Proteins in the soluble top sucrose-gradient fraction of attack-phase Bdellovibrio bacteriovorus lysate (rows 1–303 of 1213)

Attack-phase cells of the predatory bacterium Bdellovibrio bacteriovorus were lysed with lysozyme and mild detergents, and the lysate was spun through a sucrose gradient. The dense, viscous nucleoid band was separated from the low-density top fraction, which collects soluble cytoplasmic proteins. This page describes the top fraction, which serves as the reference against which nucleoid enrichment of DNA-binding proteins such as the histone Bd0055 was judged.

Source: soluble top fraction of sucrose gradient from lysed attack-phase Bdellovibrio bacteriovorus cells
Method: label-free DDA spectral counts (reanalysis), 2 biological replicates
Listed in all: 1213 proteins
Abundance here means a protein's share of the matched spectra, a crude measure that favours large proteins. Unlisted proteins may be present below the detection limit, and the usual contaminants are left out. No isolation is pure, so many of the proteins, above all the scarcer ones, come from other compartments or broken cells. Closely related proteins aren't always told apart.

Rank,Symbol,Protein name,Amount (%)
1,B9G79_17180,Serine protein kinase,0.7
2,fusA,Elongation factor G,0.63
3,tuf,Elongation factor Tu,0.61
4,B9G79_06715,Citrate synthase,0.55
5,rpoB,DNA-directed RNA polymerase subunit beta,0.52
6,B9G79_13740,Tail-specific protease,0.51
7,B9G79_06270,Copper-containing nitrite reductase,0.5
8,B9G79_13300,Small ribosomal subunit protein bS1,0.47
9,B9G79_16565,Peptide ABC transporter substrate-binding protein,0.46
10,B9G79_05650,oxoglutarate dehydrogenase (succinyl-transferring),0.46
11,infB,Translation initiation factor IF-2,0.45
12,B9G79_12955,"Pyruvate, phosphate dikinase",0.43
13,B9G79_11600,diguanylate cyclase,0.43
14,B9G79_14560,Thiol:disulfide interchange protein,0.43
15,B9G79_13380,Glyceraldehyde-3-phosphate dehydrogenase,0.42
16,B9G79_08670,Acetyl-CoA acetyltransferase,0.41
17,B9G79_05435,Aconitate hydratase A,0.41
18,B9G79_12515,L-glutamate gamma-semialdehyde dehydrogenase,0.4
19,B9G79_01070,Isocitrate dehydrogenase,0.4
20,B9G79_06770,2-methylcitrate dehydratase,0.39
21,B9G79_15575,Citrate synthase,0.38
22,bipA,Large ribosomal subunit assembly factor BipA,0.38
23,B9G79_11430,Adventurous gliding motility protein U,0.38
24,B9G79_06685,Alkyl hydroperoxide reductase C,0.37
25,secA,Protein translocase subunit SecA,0.36
26,B9G79_17170,SpoVR family protein,0.35
27,B9G79_16325,Pyruvate dehydrogenase E1 component,0.34
28,lon,Lon protease,0.34
29,atpD,ATP synthase subunit beta,0.34
30,rpoC,DNA-directed RNA polymerase subunit beta',0.34
31,rho,Transcription termination factor Rho,0.33
32,clpX,ATP-dependent Clp protease ATP-binding subunit ClpX,0.33
33,B9G79_17515,Nitrogen fixation protein NifA,0.33
34,rhs family,Uncharacterized protein rhs family,0.32
35,B9G79_09875,enoyl-CoA hydratase,0.32
36,B9G79_01750,5'-nucleotidase,0.31
37,B9G79_14345,Adventurous gliding motility protein U,0.31
38,B9G79_03510,Peptidase M3,0.3
39,rplB,Large ribosomal subunit protein uL2,0.3
40,B9G79_13785,RNA-binding transcriptional accessory protein,0.29
41,B9G79_12765,30S ribosomal protein S1,0.29
42,B9G79_11275,Fis family transcriptional regulator,0.29
43,B9G79_00065,peptidylprolyl isomerase,0.29
44,mcpA,Methyl-accepting chemotaxis protein,0.28
45,B9G79_08215,ABC transporter substrate-binding protein,0.28
46,B9G79_00430,Propionyl-CoA carboxylase beta chain,0.28
47,B9G79_17650,Acetylornithine aminotransferase,0.28
48,B9G79_03475,Aconitate hydratase,0.28
49,fliC1,Flagellin,0.27
50,groEL,Chaperonin GroEL,0.27
51,B9G79_13525,Phosphate-specific transport system accessory protein PhoU,0.27
52,gcvP,Glycine dehydrogenase (decarboxylating),0.26
53,B9G79_00685,Cystathionine gamma-synthase,0.26
54,B9G79_14300,RNA polymerase sigma-54 factor,0.26
55,B9G79_09885,NADP-dependent malic enzyme,0.26
56,B9G79_06095,FecR protein domain-containing protein,0.26
57,B9G79_06870,Alanine dehydrogenase,0.25
58,mdh,Malate dehydrogenase,0.25
59,B9G79_13825,Electron transfer flavoprotein-ubiquinone oxidoreductase,0.25
60,rplJ,Large ribosomal subunit protein uL10,0.25
61,B9G79_08965,Leucine dehydrogenase,0.25
62,B9G79_00050,Electron transfer flavoprotein subunit beta,0.24
63,fliC5,Flagellin,0.24
64,B9G79_05640,Dihydrolipoyl dehydrogenase,0.24
65,mcpB,McpB,0.24
66,B9G79_13350,Threonine ammonia-lyase,0.23
67,B9G79_05365,ATPase,0.23
68,B9G79_07580,HD family phosphohydrolase,0.23
69,B9G79_17490,Chromosome partition protein Smc,0.23
70,B9G79_14755,diguanylate cyclase,0.23
71,B9G79_11270,Bacterioferritin,0.23
72,B9G79_12495,PLD phosphodiesterase domain-containing protein,0.23
73,B9G79_13770,Zn-dependent protease,0.23
74,B9G79_10835,Molybdopterin oxidoreductase,0.23
75,gyrA,DNA gyrase subunit A,0.23
76,B9G79_08850,Uncharacterized protein,0.23
77,glmS,Glutamine--fructose-6-phosphate aminotransferase [isomerizing],0.23
78,dnaK,Chaperone protein DnaK,0.23
79,B9G79_14110,Flagellar motor switch protein FliG C-terminal domain-containing protein,0.23
80,B9G79_17635,N-succinylglutamate 5-semialdehyde dehydrogenase,0.23
81,ettA,Energy-dependent translational throttle protein EttA,0.23
82,B9G79_01835,Hemerythrin-like domain-containing protein,0.23
83,B9G79_12885,Microtubule-binding protein,0.22
84,B9G79_14665,Phosphate starvation-inducible protein PhoH,0.22
85,B9G79_17495,Penicillin-binding protein 1A,0.21
86,B9G79_02120,Transketolase,0.21
87,B9G79_00085,Phosphomannomutase,0.21
88,atpA,ATP synthase subunit alpha,0.21
89,B9G79_06445,Peptidyl-prolyl cis-trans isomerase,0.21
90,B9G79_08650,Pyruvate kinase,0.21
91,B9G79_03950,NADH dehydrogenase subunit,0.21
92,B9G79_02545,Ethanolamine utilization protein EutJ,0.21
93,B9G79_05660,Uncharacterized protein,0.21
94,ahcY,Adenosylhomocysteinase,0.21
95,guaB,Inosine-5'-monophosphate dehydrogenase,0.21
96,B9G79_04845,Cyclic nucleotide-binding domain-containing protein,0.2
97,B9G79_02165,Transcriptional regulator,0.2
98,B9G79_14600,Dihydrolipoamide acetyltransferase component of pyruvate dehydrogenase complex,0.2
99,B9G79_14870,Glutamate dehydrogenase,0.2
100,sucD,Succinate--CoA ligase,0.2
101,B9G79_07120,2-oxoadipate dioxygenase/decarboxylase,0.2
102,B9G79_05675,EF-hand domain-containing protein,0.2
103,serS,Serine--tRNA ligase,0.2
104,B9G79_16285,Beta-ketoadipyl CoA thiolase,0.19
105,B9G79_14760,Glucose-6-phosphate isomerase,0.19
106,hutU,Urocanate hydratase,0.19
107,B9G79_10430,cysteine synthase,0.19
108,B9G79_09045,3-oxoacyl-[acyl-carrier-protein] reductase,0.19
109,B9G79_05090,Chemotaxis protein,0.19
110,sucC,Succinate--CoA ligase,0.19
111,B9G79_06935,Uncharacterized protein,0.18
112,B9G79_10855,Formiminoglutamase,0.18
113,B9G79_07195,Uncharacterized protein,0.18
114,B9G79_16980,Glutamine synthetase,0.18
115,nusA,Transcription termination/antitermination protein NusA,0.18
116,fliC2,Flagellin,0.18
117,rpsB,Small ribosomal subunit protein uS2,0.18
118,B9G79_02225,Uroporphyrinogen decarboxylase,0.18
119,B9G79_09930,Chemotaxis protein CheX,0.18
120,B9G79_09880,Acetyl-CoA acyltransferase,0.18
121,B9G79_17525,Aminoglycoside phosphotransferase domain-containing protein,0.18
122,B9G79_03490,Oligopeptidase B,0.17
123,B9G79_05545,Histidine ammonia-lyase,0.17
124,B9G79_07475,Deoxyhypusine synthase,0.17
125,rplE,Large ribosomal subunit protein uL5,0.17
126,B9G79_04545,TIGR03545 family protein,0.17
127,topA,DNA topoisomerase 1,0.17
128,B9G79_02255,Delta-aminolevulinic acid dehydratase,0.17
129,tyrS,Tyrosine--tRNA ligase,0.17
130,B9G79_07185,FecR protein domain-containing protein,0.17
131,B9G79_03640,Protein kinase domain-containing protein,0.17
132,B9G79_02495,Flagellar hook protein FlgE,0.17
133,hemL,"Glutamate-1-semialdehyde 2,1-aminomutase",0.17
134,B9G79_07925,Pyridoxal phosphate-dependent aminotransferase,0.17
135,B9G79_03625,AMP-ligase,0.17
136,B9G79_08785,Acetyl-CoA acetyltransferase,0.17
137,prfC,Peptide chain release factor 3,0.17
138,B9G79_00445,thymidine phosphorylase,0.16
139,B9G79_10200,Reactive intermediate/imine deaminase,0.16
140,B9G79_08115,Uncharacterized protein,0.16
141,B9G79_06680,Alkyl hydroperoxide reductase subunit F,0.16
142,B9G79_03945,NADH-quinone oxidoreductase subunit F,0.16
143,B9G79_00140,Beta sliding clamp,0.16
144,B9G79_02005,Aldo/keto reductase,0.16
145,B9G79_08260,Acyl-coenzyme A dehydrogenase,0.16
146,B9G79_02085,Hydrolase,0.16
147,B9G79_16850,2-keto-4-pentenoate hydratase,0.16
148,B9G79_09040,Malonyl CoA-acyl carrier protein transacylase,0.16
149,rnr,Ribonuclease R,0.16
150,acpP,Acyl carrier protein,0.16
151,B9G79_02180,ATP-dependent RNA helicase,0.16
152,murD,UDP-N-acetylmuramoylalanine--D-glutamate ligase,0.16
153,B9G79_15955,FHA domain-containing protein,0.16
154,B9G79_06835,UVB-resistance protein,0.16
155,B9G79_06635,Aminopeptidase N,0.16
156,B9G79_03685,DNA 3'-5' helicase,0.15
157,B9G79_17175,Stress response protein,0.15
158,B9G79_06765,Methylisocitrate lyase,0.15
159,B9G79_11365,Outer membrane protein,0.15
160,B9G79_09230,Signal transduction protein,0.15
161,B9G79_12750,Isovaleryl-CoA dehydrogenase,0.15
162,icmF,Fused isobutyryl-CoA mutase,0.15
163,B9G79_02405,ABC transporter substrate-binding protein,0.15
164,pfkA,ATP-dependent 6-phosphofructokinase,0.15
165,B9G79_06940,Iron-containing redox enzyme family protein,0.15
166,B9G79_12725,LemA family protein,0.15
167,B9G79_07520,fructose-bisphosphate aldolase,0.15
168,B9G79_09095,YCE I like family protein,0.15
169,B9G79_09730,"dTDP-4-amino-4,6-dideoxygalactose transaminase",0.15
170,kdsA,2-dehydro-3-deoxyphosphooctonate aldolase,0.15
171,B9G79_00055,Electron transfer flavoprotein subunit alpha,0.15
172,B9G79_17715,Pilus assembly protein,0.15
173,B9G79_14770,Uncharacterized protein,0.15
174,selD,"Selenide, water dikinase",0.15
175,B9G79_09220,"Short/branched chain specific acyl-CoA dehydrogenase, mitochondrial",0.15
176,glnS,Glutamine--tRNA ligase,0.15
177,ndk,Nucleoside diphosphate kinase,0.14
178,B9G79_07595,ATP-dependent DNA helicase RecG,0.14
179,B9G79_12630,ABC transporter ATP-binding protein,0.14
180,guaA,GMP synthase [glutamine-hydrolyzing],0.14
181,B9G79_11015,GTP pyrophosphokinase,0.14
182,pilT,PilT,0.14
183,B9G79_00465,Ribonuclease G,0.14
184,B9G79_09925,Response regulator,0.14
185,B9G79_17870,Uncharacterized protein,0.14
186,gcvT,Aminomethyltransferase,0.14
187,pnp,Polyribonucleotide nucleotidyltransferase,0.14
188,B9G79_08370,Fumarate hydratase class I,0.14
189,B9G79_00425,Acetyl-CoA carboxylase biotin carboxylase subunit,0.14
190,B9G79_09815,3-hydroxybutyryl-CoA dehydrogenase,0.14
191,B9G79_14540,Pilus assembly protein,0.14
192,B9G79_03850,Transcriptional regulator,0.14
193,B9G79_03905,Chemotaxis protein,0.14
194,B9G79_00370,Penicillin-binding protein activator,0.13
195,B9G79_09740,"dTDP-glucose 4,6-dehydratase",0.13
196,B9G79_12915,Uncharacterized protein,0.13
197,rplV,Large ribosomal subunit protein uL22,0.13
198,B9G79_02585,Cyclic nucleotide-binding domain-containing protein,0.13
199,cheB,Protein-glutamate methylesterase/protein-glutamine glutaminase,0.13
200,B9G79_15805,Tryptophan--tRNA ligase,0.13
201,B9G79_03775,Uncharacterized protein,0.13
202,B9G79_17195,Uncharacterized protein,0.13
203,B9G79_12580,AMP nucleosidase,0.13
204,B9G79_13360,Peptidase C39-like domain-containing protein,0.13
205,leuS,Leucine--tRNA ligase,0.13
206,B9G79_16570,Arginase,0.13
207,B9G79_02770,SPOR domain-containing protein,0.13
208,B9G79_03615,Phosphoenolpyruvate synthase,0.13
209,B9G79_01500,Superoxide dismutase,0.13
210,B9G79_16270,Hydrolase,0.13
211,B9G79_17425,Peptidyl-prolyl cis-trans isomerase,0.13
212,asnS,Asparagine--tRNA ligase,0.13
213,B9G79_00440,Purine nucleoside phosphorylase,0.13
214,adk,Adenylate kinase,0.13
215,B9G79_07445,Uncharacterized protein,0.13
216,B9G79_07175,Superoxide dismutase,0.13
217,B9G79_04805,FAD-binding oxidoreductase,0.13
218,B9G79_17310,Xaa-Pro aminopeptidase,0.13
219,fliC3,Flagellin,0.13
220,metK,S-adenosylmethionine synthase,0.13
221,B9G79_04000,Uncharacterized protein,0.13
222,fabH,Beta-ketoacyl-[acyl-carrier-protein] synthase III,0.13
223,B9G79_10220,Chalcone isomerase domain-containing protein,0.13
224,B9G79_04180,Fis family transcriptional regulator,0.13
225,B9G79_05480,Outer membrane protein,0.13
226,B9G79_13235,LysR family transcriptional regulator,0.13
227,B9G79_05505,Probable nicotinate-nucleotide pyrophosphorylase [carboxylating],0.13
228,B9G79_09810,Enoyl-CoA hydratase,0.12
229,B9G79_02100,Proline iminopeptidase,0.12
230,B9G79_15965,FHA domain-containing protein,0.12
231,speA,Biosynthetic arginine decarboxylase,0.12
232,B9G79_07425,Endonuclease/exonuclease/phosphatase domain-containing protein,0.12
233,B9G79_11295,Type IV-A pilus assembly ATPase PilB,0.12
234,B9G79_12350,Lytic murein transglycosylase,0.12
235,B9G79_02455,Flagellar motor switch protein FliG,0.12
236,B9G79_08870,Swiss Army Knife 2H phosphoesterase domain-containing protein,0.12
237,B9G79_08960,Tetratricopeptide repeat-like domain-containing protein,0.12
238,B9G79_01900,Molecular chaperone DnaK,0.12
239,pilA,Type IV fimbrial subunit,0.12
240,B9G79_09325,UDP-N-acetylmuramate:L-alanyl-gamma-D-glutamyl-meso-diaminopimelate ligase,0.12
241,rplD,Large ribosomal subunit protein uL4,0.12
242,B9G79_14605,Dihydrolipoyl dehydrogenase,0.12
243,B9G79_05645,Dihydrolipoyllysine-residue succinyltransferase component of 2-oxoglutarate dehydrogenase complex,0.12
244,B9G79_03425,"Homogentisate 1,2-dioxygenase",0.12
245,hydA,beta-N-acetylhexosaminidase,0.12
246,nuoB,NADH-quinone oxidoreductase subunit B,0.12
247,gyrB,DNA gyrase subunit B,0.12
248,B9G79_05130,nitrite reductase (cytochrome,0.12
249,B9G79_14340,Adventurous gliding motility protein T,0.12
250,B9G79_17215,Penicillin-binding protein activator LpoB,0.11
251,sdhA,succinate dehydrogenase,0.11
252,B9G79_17670,Hypoxanthine phosphoribosyltransferase,0.11
253,B9G79_17640,Arginine N-succinyltransferase,0.11
254,B9G79_15205,Uncharacterized protein,0.11
255,B9G79_16500,Response regulator,0.11
256,B9G79_17645,Succinyl-diaminopimelate desuccinylase,0.11
257,murC,UDP-N-acetylmuramate--L-alanine ligase,0.11
258,glyA,Serine hydroxymethyltransferase,0.11
259,B9G79_11775,RNA-binding protein,0.11
260,B9G79_14220,Alkylphosphonate ABC transporter,0.11
261,B9G79_11260,Phospholipase,0.11
262,B9G79_11455,Uncharacterized protein,0.11
263,B9G79_01250,Activator of Hsp90 ATPase homologue 1/2-like C-terminal domain-containing protein,0.11
264,prs,Ribose-phosphate pyrophosphokinase,0.11
265,B9G79_17285,Glycerol-3-phosphate dehydrogenase,0.11
266,B9G79_02460,Flagellar assembly protein FliH,0.11
267,atpG,ATP synthase gamma chain,0.11
268,B9G79_10310,carbonic anhydrase,0.11
269,tig,Trigger factor,0.11
270,B9G79_07200,Response regulator,0.11
271,B9G79_07785,Alpha-amylase,0.11
272,B9G79_06135,Xanthine dehydrogenase molybdopterin binding subunit,0.11
273,B9G79_01620,Methylcrotonoyl-CoA carboxylase,0.11
274,B9G79_14325,Adventurous gliding motility protein R,0.11
275,B9G79_11670,Uncharacterized protein,0.11
276,rplL,Large ribosomal subunit protein bL12,0.1
277,B9G79_04565,mannose-1-phosphate guanylyltransferase,0.1
278,Q9AG91,Putative PmbA-related protein,0.1
279,B9G79_10140,Guanosine monophosphate reductase,0.1
280,B9G79_13115,DUF2796 domain-containing protein,0.1
281,B9G79_14465,D-arabinose 5-phosphate isomerase,0.1
282,ffh,Signal recognition particle protein,0.1
283,B9G79_14230,Uncharacterized protein,0.1
284,B9G79_02145,histidine kinase,0.1
285,B9G79_16530,diguanylate cyclase,0.1
286,pgk,Phosphoglycerate kinase,0.1
287,B9G79_08350,TetR family transcriptional regulator,0.1
288,B9G79_09485,"Fructose-1,6-bisphosphatase",0.1
289,B9G79_14660,Protein dehydratase,0.1
290,B9G79_16505,Thioredoxin reductase,0.1
291,B9G79_13765,Peptidase,0.1
292,B9G79_12140,DM2 domain-containing protein,0.1
293,alaS,Alanine--tRNA ligase,0.1
294,B9G79_16100,BMP family ABC transporter substrate-binding protein,0.1
295,B9G79_07050,Uncharacterized protein,0.1
296,rplA,Large ribosomal subunit protein uL1,0.1
297,B9G79_06360,Uncharacterized protein,0.1
298,B9G79_10655,DUF4375 domain-containing protein,0.1
299,B9G79_11030,YicC family protein,0.1
300,B9G79_05850,Dihydroorotase,0.099
301,B9G79_03935,NADH-quinone oxidoreductase subunit C,0.099
302,B9G79_12555,DNA binding HTH domain-containing protein,0.099
303,rpsJ,Small ribosomal subunit protein uS10,0.099

The list is led by soluble metabolic and translation proteins, including elongation factors, citric acid cycle enzymes (citrate synthase, aconitase, isocitrate and oxoglutarate dehydrogenases) and GroEL. RNA polymerase subunits and the termination factor Rho are also prominent, and some periplasmic binding proteins appear, so the fraction is enriched for soluble proteins rather than strictly cytoplasmic ones. Values are spectral counts, which favour large proteins.